# LOC106605689, Apolipoprotein Eb-like in Salmo salar

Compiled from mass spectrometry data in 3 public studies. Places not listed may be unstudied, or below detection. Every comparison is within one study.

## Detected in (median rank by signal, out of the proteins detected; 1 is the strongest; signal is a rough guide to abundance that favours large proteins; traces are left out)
blood serum; rank 130 of 440 (1 study)
telencephalon; rank 640 of 9700 (1 study)
blood plasma; rank 150 of 370 (1 study)
optic tectum; rank 3000 of 9400 (1 study)
cerebellum; rank 3400 of 9300 (1 study)
medulla oblongata; rank 3900 of 9100 (1 study)
pituitary gland; rank 4800 of 9400 (1 study)